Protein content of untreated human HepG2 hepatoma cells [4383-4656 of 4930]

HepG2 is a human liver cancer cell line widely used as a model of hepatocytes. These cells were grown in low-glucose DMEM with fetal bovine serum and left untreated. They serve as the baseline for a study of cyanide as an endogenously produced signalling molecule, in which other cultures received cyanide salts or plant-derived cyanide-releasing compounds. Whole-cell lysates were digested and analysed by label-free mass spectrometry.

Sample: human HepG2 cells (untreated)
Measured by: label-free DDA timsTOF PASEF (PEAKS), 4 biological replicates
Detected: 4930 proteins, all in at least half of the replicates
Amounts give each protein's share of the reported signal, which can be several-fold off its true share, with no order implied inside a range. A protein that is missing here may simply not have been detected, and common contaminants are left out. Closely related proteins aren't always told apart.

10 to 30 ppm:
Active breakpoint cluster region-related protein (ABR); Acetyl-CoA carboxylase 2 (ACACB); Adrenocortical dysplasia protein homolog (ACD); Peroxisomal acyl-coenzyme A oxidase 3 (ACOX3); Actin-related protein 5 (ACTR5); Arf-GAP with GTPase, ANK repeat and PH domain-containing protein 3 (AGAP3); RAC-beta serine/threonine-protein kinase (AKT2); Alpha-ketoglutarate-dependent dioxygenase alkB homolog 7, mitochondrial (ALKBH7); Anaphase-promoting complex subunit 5 (ANAPC5); Serine/threonine-protein phosphatase 6 regulatory ankyrin repeat subunit A (ANKRD28); AP-4 complex subunit epsilon-1 (AP4E1); ADP-ribosylation factor 6 (ARF6); Brefeldin A-inhibited guanine nucleotide-exchange protein 1 (ARFGEF1); Arginase-1 (ARG1); ADP-ribosylation factor-like protein 6-interacting protein 1 (ARL6IP1); Armadillo repeat-containing protein 10 (ARMC10); Damage-control phosphatase ARMT1 (ARMT1); Arylsulfatase D (ARSD).
Arsenite methyltransferase (AS3MT); Arf-GAP with SH3 domain, ANK repeat and PH domain-containing protein 3 (ASAP3); Histone chaperone ASF1B (ASF1B); ATPase family AAA domain-containing protein 5 (ATAD5); Serine-protein kinase ATM (ATM); Bcl2-associated agonist of cell death (BAD); Bcl-2-like protein 1 (BCL2L1); BMP-2-inducible protein kinase (BMP2K); BCL2/adenovirus E1B 19 kDa protein-interacting protein 3-like (BNIP3L); BRCA1-associated protein (BRAP); BRO1 domain-containing protein BROX (BROX); BTB/POZ domain-containing protein 2 (BTBD2); Uncharacterized protein C19orf47 (C19orf47); C2 domain-containing protein 5 (C2CD5); UPF0489 protein C5orf22 (C5orf22); Calcium/calmodulin-dependent protein kinase type 1 (CAMK1); Leucine-rich repeat transmembrane protein CCDC168 (CCDC168); Coiled-coil domain-containing protein 90B, mitochondrial (CCDC90B).
Cyclin-D1-binding protein 1 (CCNDBP1); CD276 antigen (CD276); Centromere protein U (CENPU); Small ribosomal subunit protein mS37 (CHCHD1); Chromodomain-helicase-DNA-binding protein 6 (CHD6); Carbohydrate sulfotransferase 13 (CHST13); Calcium and integrin-binding protein 1 (CIB1); Cytoskeleton-associated protein 2 (CKAP2); Creatine kinase U-type, mitochondrial (CKMT1A); Clathrin light chain A (CLTA); CCHC-type zinc finger nucleic acid binding protein (CNBP); Cyclic nucleotide-gated channel alpha-2 (CNGA2); CCR4-NOT transcription complex subunit 10 (CNOT10); CCR4-NOT transcription complex subunit 11 (CNOT11); COMM domain-containing protein 9 (COMMD9); Ubiquinone biosynthesis O-methyltransferase, mitochondrial (COQ3); Atypical kinase COQ8B, mitochondrial (COQ8B); Cytochrome c oxidase subunit 6A1, mitochondrial (COX6A1).
Alpha-catulin (CTNNAL1); Cytohesin-1 (CYTH1); Dedicator of cytokinesis protein 6 (DOCK6); Protein C-mannosyl-transferase DPY19L3 (DPY19L3); Epidermal growth factor receptor (EGFR); Alpha-endosulfine (ENSA); Ectonucleoside triphosphate diphosphohydrolase 6 (ENTPD6); EGF domain-specific O-linked N-acetylglucosamine transferase (EOGT); Ephrin type-A receptor 6 (EPHA6); Ephrin type-A receptor 7 (EPHA7); General transcription and DNA repair factor IIH helicase subunit XPD (ERCC2); Exocyst complex component 2 (EXOC2); Exocyst complex component 6 (EXOC6); Exostosin-2 (EXT2); F-box only protein 11 (FBXO11); F-box only protein 3 (FBXO3); F-box only protein 38 (FBXO38); Fermitin family homolog 1 (FERMT1).
Peptidyl-prolyl cis-trans isomerase FKBP11 (FKBP11); Peptidyl-prolyl cis-trans isomerase FKBP14 (FKBP14); Protein farnesyltransferase/geranylgeranyltransferase type-1 subunit alpha (FNTA); FERM domain-containing protein 4A (FRMD4A); Alpha-(1,6)-fucosyltransferase (FUT8); Cyclin-G-associated kinase (GAK); Grancalcin (GCA); Gem-associated protein 8 (GEMIN8); Glycerate kinase (GLYCTK); N-acetylglucosamine-1-phosphotransferase subunit gamma (GNPTG); Glycerol-3-phosphate acyltransferase 3 (GPAT3); Gasdermin-D (GSDMD); Genetic suppressor element 1 (GSE1); Glutathione S-transferase A1 (GSTA1); 2-hydroxyacyl-CoA lyase 1 (HACL1); Histidine--tRNA ligase, mitochondrial (HARS2); Protein deacetylase HDAC6 (HDAC6); Probable helicase with zinc finger domain (HELZ).
Huntingtin-interacting protein 1 (HIP1); Hexokinase-3 (HK3); Helicase-like transcription factor (HLTF); Homer protein homolog 3 (HOMER3); Inactive hydroxysteroid dehydrogenase-like protein 1 (HSDL1); Putative heat shock protein HSP 90-alpha A4 (HSP90AA4P); Putative heat shock protein HSP 90-beta 4 (HSP90AB4P); Serine protease HTRA3 (HTRA3); DNA-binding protein inhibitor ID-1 (ID1); Insulin-like growth factor 1 receptor (IGF1R); Inositol monophosphatase 1 (IMPA1); Integrator complex subunit 13 (INTS13); Ras GTPase-activating-like protein IQGAP3 (IQGAP3); Interleukin-1 receptor-associated kinase 1 (IRAK1); Insulin receptor substrate 1 (IRS1); Inositol-tetrakisphosphate 1-kinase (ITPK1); Protein Jade-3 (JADE3); KAT8 regulatory NSL complex subunit 1 (KANSL1).
KAT8 regulatory NSL complex subunit 3 (KANSL3); Histone acetyltransferase KAT6A (KAT6A); Lysine-specific demethylase 3A (KDM3A); Chromosome-associated kinesin KIF4B (KIF4B); Kinesin-like protein KIF7 (KIF7); Histone-lysine N-methyltransferase 2B (KMT2B); Ragulator complex protein LAMTOR3 (LAMTOR3); Ragulator complex protein LAMTOR4 (LAMTOR4); Ligand-dependent corepressor (LCOR); Galectin-related protein (LGALSL); LIM domain-containing protein 1 (LIMD1); LIM and senescent cell antigen-like-containing domain protein 1 (LIMS1); Protein lin-54 homolog (LIN54); Protein lin-7 homolog A (LIN7A); Leucyl-cystinyl aminopeptidase (LNPEP); Leucine-rich repeat and calponin homology domain-containing protein 1 (LRCH1); Tyrosine-protein kinase Lyn (LYN); Mitogen-activated protein kinase kinase kinase kinase 5 (MAP4K5).
Mediator of RNA polymerase II transcription subunit 24 (MED24); Hepatocyte growth factor receptor (MET); eEF1A lysine and N-terminal methyltransferase (METTL13); Protein AF-17 (MLLT6); Carbohydrate-responsive element-binding protein (MLXIPL); ER membrane protein complex subunit 5 (MMGT1); Molybdenum cofactor biosynthesis protein 1 (MOCS1); Multiple PDZ domain protein (MPDZ); M-phase phosphoprotein 8 (MPHOSPH8); Small ribosomal subunit protein uS15m (MRPS15); Small ribosomal subunit protein uS17m (MRPS17); Myocardin-related transcription factor A (MRTFA); Mitochondrial ribosome-associated GTPase 1 (MTG1); Poly(A) RNA polymerase, mitochondrial (MTPAP); Methionine synthase reductase (MTRR); Unconventional myosin-Vc (MYO5C); Neurobeachin-like protein 2 (NBEAL2); Neudesin (NENF).
Sialidase-4 (NEU4); NF-kappa-B-activating protein (NKAP); Uncharacterized protein NKAPD1 (NKAPD1); Nicotinamide/nicotinic acid mononucleotide adenylyltransferase 1 (NMNAT1); BOS complex subunit NOMO2 (NOMO2); NPC intracellular cholesterol transporter 2 (NPC2); Nuclear receptor subfamily 2 group F member 6 (NR2F6); 5'(3')-deoxyribonucleotidase, cytosolic type (NT5C); 7-methylguanosine phosphate-specific 5'-nucleotidase (NT5C3B); 5'-nucleotidase domain-containing protein 3 (NT5DC3); Oxidized purine nucleoside triphosphate hydrolase (NUDT1); U8 snoRNA-decapping enzyme (NUDT16); Origin recognition complex subunit 1 (ORC1); Origin recognition complex subunit 3 (ORC3); Origin recognition complex subunit 5 (ORC5); Oxysterol-binding protein-related protein 9 (OSBPL9); Polyadenylate-binding protein 1-like (PABPC1L); Phosphofurin acidic cluster sorting protein 1 (PACS1).
Protein PALS2 (PALS2); Phosducin-like protein 3 (PDCL3); cGMP-inhibited 3',5'-cyclic phosphodiesterase 3B (PDE3B); Probable phosphoglycerate mutase 4 (PGAM4); Pleckstrin homology-like domain family B member 3 (PHLDB3); Phytanoyl-CoA dioxygenase domain-containing protein 1 (PHYHD1); Phosphatidylinositol N-acetylglucosaminyltransferase subunit Q (PIGQ); GDP-fucose protein O-fucosyltransferase 2 (POFUT2); POTE ankyrin domain family member I (POTEI); Liprin-beta-1 (PPFIBP1); Inositol hexakisphosphate and diphosphoinositol-pentakisphosphate kinase 2 (PPIP5K2); Apoptosis-stimulating of p53 protein 1 (PPP1R13B); Serine/threonine-protein phosphatase 2A catalytic subunit alpha isoform (PPP2CA); DNA primase large subunit (PRIM2); cAMP-dependent protein kinase catalytic subunit alpha (PRKACA); Protein kinase C iota type (PRKCI); Pre-mRNA-splicing factor 38A (PRPF38A); Pre-mRNA-splicing factor 38B (PRPF38B).
Homologous-pairing protein 2 homolog (PSMC3IP); Rab11 family-interacting protein 3 (RAB11FIP3); Ras-related protein Rab-12 (RAB12); E3 ubiquitin-protein ligase RAD18 (RAD18); Ras-specific guanine nucleotide-releasing factor 2 (RASGRF2); Ras association domain-containing protein 7 (RASSF7); RB1-inducible coiled-coil protein 1 (RB1CC1); REST corepressor 2 (RCOR2); REST corepressor 3 (RCOR3); ATP-dependent DNA helicase Q1 (RECQL); ATP-dependent DNA helicase Q5 (RECQL5); GTP-binding protein Rheb (RHEB); Rho-related GTP-binding protein RhoC (RHOC); Rhophilin-2 (RHPN2); Ras and Rab interactor 1 (RIN1); Receptor-interacting serine/threonine-protein kinase 4 (RIPK4); Ribonuclease H2 subunit A (RNASEH2A); E3 ubiquitin-protein ligase RNF113A (RNF113A).
E3 ubiquitin-protein ligase RNF168 (RNF168); Large ribosomal subunit protein eL39 (RPL39); Ribosomal protein S6 kinase alpha-1 (RPS6KA1); Ras-related GTP-binding protein A (RRAGA); RING finger and SPRY domain-containing protein 1 (RSPRY1); Protein strawberry notch homolog 2 (SBNO2); Syndecan-2 (SDC2); SEC14-like protein 1 (SEC14L1); Protein transport protein Sec61 subunit alpha isoform 1 (SEC61A1); Serpin B9 (SERPINB9); Sestrin-2 (SESN2); Sideroflexin-2 (SFXN2); SH3 domain-binding protein 4 (SH3BP4); Protein Shroom2 (SHROOM2); Signal-induced proliferation-associated protein 1 (SIPA1); Mitochondrial ornithine transporter 1 (SLC25A15); ADP/ATP translocase 1 (SLC25A4); Solute carrier family 2, facilitated glucose transporter member 2 (SLC2A2).
Sodium/hydrogen exchanger 6 (SLC9A6); Mothers against decapentaplegic homolog 2 (SMAD2); Mothers against decapentaplegic homolog 3 (SMAD3); Mothers against decapentaplegic homolog 4 (SMAD4); Mothers against decapentaplegic homolog 5 (SMAD5); SWI/SNF-related matrix-associated actin-dependent regulator of chromatin subfamily A-like protein 1 (SMARCAL1); U4/U6.U5 small nuclear ribonucleoprotein 27 kDa protein (SNRNP27); Sorting nexin-27 (SNX27); Son of sevenless homolog 1 (SOS1); Transcription factor Sp2 (SP2); Transcription factor Sp5 (SP5); Sperm-associated antigen 5 (SPAG5); Cytospin-B (SPECC1); Protein spire homolog 1 (SPIRE1); Spectrin beta chain, non-erythrocytic 4 (SPTBN4); Spectrin beta chain, non-erythrocytic 5 (SPTBN5); Starch-binding domain-containing protein 1 (STBD1); Serine/threonine-protein kinase 26 (STK26).
Syntaxin-binding protein 3 (STXBP3); Syntaxin-binding protein 4 (STXBP4); STAGA complex 65 subunit gamma (SUPT7L); Pre-mRNA-splicing factor SYF2 (SYF2); TBC1 domain family member 13 (TBC1D13); Telomere length regulation protein TEL2 homolog (TELO2); Calcineurin B homologous protein 3 (TESC); Dimethyladenosine transferase 2, mitochondrial (TFB2M); Alpha-globin transcription factor CP2 (TFCP2); Serine/threonine-protein kinase tousled-like 1 (TLK1); Transmembrane protein 126A (TMEM126A); Transmembrane protein 87A (TMEM87A); Trinucleotide repeat-containing gene 6B protein (TNRC6B); Mitochondrial import receptor subunit TOM20 homolog (TOMM20); Tubulin alpha-1A chain (TUBA1A); Ubiquitin-like protein 5 (UBL5); UBX domain-containing protein 6 (UBXN6); UBX domain-containing protein 8 (UBXN8).
Ubiquitin-fold modifier-conjugating enzyme 1 (UFC1); Protein unc-13 homolog D (UNC13D); Unconventional prefoldin RPB5 interactor 1 (URI1); Ubiquitin carboxyl-terminal hydrolase 28 (USP28); Ubiquitin carboxyl-terminal hydrolase 47 (USP47); Tryptophan--tRNA ligase, mitochondrial (WARS2); Actin-binding protein WASF1 (WASF1); WASH complex subunit 2C (WASHC2C); WD repeat-containing protein 13 (WDR13); WD repeat-containing protein 62 (WDR62); Serine/threonine-protein kinase WNK2 (WNK2); DNA repair protein complementing XP-C cells (XPC); Protein YIPF3 (YIPF3); AN1-type zinc finger protein 2B (ZFAND2B); Zinc finger C3H1 domain-containing protein (ZFC3H1); Zinc finger protein 114 (ZNF114); E3 SUMO-protein ligase ZNF451 (ZNF451); Zinc finger protein 48 (ZNF48).
Zinc finger protein 646 (ZNF646); Zinc finger protein 768 (ZNF768); Zinc finger protein 770 (ZNF770); Zinc finger Ran-binding domain-containing protein 2 (ZRANB2).